Pre-mRNA processing factor 8 (PRPF8) in Macaca fascicularis

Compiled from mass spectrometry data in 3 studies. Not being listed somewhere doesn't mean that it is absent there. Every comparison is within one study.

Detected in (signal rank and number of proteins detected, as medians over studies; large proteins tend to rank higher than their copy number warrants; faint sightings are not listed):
* cerebral cortex  no. 1600 of 5300 (1 study)
* liver  no. 1800 of 4300 (1 study)
* spinal cord  no. 2000 of 5200 (1 study)

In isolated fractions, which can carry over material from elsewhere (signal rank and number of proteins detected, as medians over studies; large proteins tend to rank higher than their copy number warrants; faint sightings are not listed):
* cerebral cortex, synaptosomes  no. 1400 of 7900 (1 study)